== Peptidyl-prolyl cis-trans isomerase FKBP18, chloroplastic (FKBP18), Arabidopsis thaliana ==

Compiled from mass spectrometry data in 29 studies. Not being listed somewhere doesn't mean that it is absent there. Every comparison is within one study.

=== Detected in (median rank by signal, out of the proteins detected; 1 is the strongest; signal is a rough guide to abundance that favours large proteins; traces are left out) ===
  rosette; #1000 of 3800 (3 studies, 980 to 2500)
  shoot; #1500 of 4400 (3 studies, 1000 to 1900)
  leaf; #1300 of 3100 (8 studies, middle half 1100 to 1500)
  seedling; #1900 of 4900 (7 studies, 1300 to 2500)
  whole plant; #2200 of 5500 (4 studies, 1100 to 3400)
  leaf epidermis; #2100 of 3700 (1 study)

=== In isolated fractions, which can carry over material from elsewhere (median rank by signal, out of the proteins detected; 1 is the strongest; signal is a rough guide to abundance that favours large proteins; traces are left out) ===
  shoot, thylakoids; #260 of 2600 (1 study)

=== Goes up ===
  cold (5 °C, 7 days) at low light vs 20 °C at standard light, both with dexamethasone [leaves of hydroponically grown Arabidopsis thaliana plants carrying dexamethasone-inducible HvCKX2 (DEX:CKX)]: 5.3x
  48 h white light vs 0 h (etiolated) [whole seedlings of Arabidopsis thaliana Col-0 grown 3 days in the dark]: 4.7x (n=3)
  72 h white light vs 0 h (etiolated) [whole seedlings of Arabidopsis thaliana Col-0 grown 3 days in the dark]: 4.7x (n=3)
  96 h white light vs 0 h (etiolated) [whole seedlings of Arabidopsis thaliana Col-0 grown 3 days in the dark]: 6.3x (n=3)

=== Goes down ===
  cold (5 °C, 7 days) in the dark vs 20 °C at standard light, both with dexamethasone [leaves of hydroponically grown Arabidopsis thaliana plants carrying dexamethasone-inducible Agrobacterium ipt (DEX:IPT)]: 2.1x
  pNHP1 line vs wild type [leaves of 28-day-old Arabidopsis thaliana plants]: 1.8x (n=3)
  pNHP2 line vs wild type [leaves of 28-day-old Arabidopsis thaliana plants]: 1.8x (n=3)
  gnat7 knockout vs wild type [rosette leaves of 7-week-old Arabidopsis thaliana Col-0 plants grown in short days]: 1.6x (n=4)
  var1-1 mutant vs wild type, under cold stress at 12 °C [whole Arabidopsis thaliana plants]: quantified only in WT cold (n=3)
  proUBQ10::sfGFP-MfnG (OMY-producing) vs wild type [shoots of 14-day-old Arabidopsis thaliana seedlings grown on MS Gelzan plates]: 1.7x (n=3)